ABC transporter C family member 2 (ZEAMMB73_Zm00001d002275) in Zea mays

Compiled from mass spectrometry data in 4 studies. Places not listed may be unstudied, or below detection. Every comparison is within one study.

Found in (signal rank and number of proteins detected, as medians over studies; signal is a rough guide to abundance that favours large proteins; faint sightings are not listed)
root (Zea mays with Herbaspirillum seropedicae); #560 of 1000 (1 study)
root; #1200 of 3700 (2 studies, 920 to 1500)

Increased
roots of greenhouse-grown maize plants inoculated with Andropogon virginicus soil rhizobiota; live vs autoclaved Andropogon inoculum, both under drought: 1.6-fold (n=3)

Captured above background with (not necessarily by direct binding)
streptavidin pull-downs from shoot apices of maize plants treated with biotin vs streptavidin pull-downs from shoot apices of maize non-transgenic plants treated with biotin; FEA3-TurboID pull-down vs non-transgenic pull-down: quantified only in FEA3-Turbo (n=3)
streptavidin pull-downs from shoot apices of maize plants treated with biotin vs streptavidin pull-downs from shoot apices of maize non-transgenic plants treated with biotin; BAM1D-TurboID pull-down vs non-transgenic pull-down: quantified only in BAM1D-Turbo (n=3)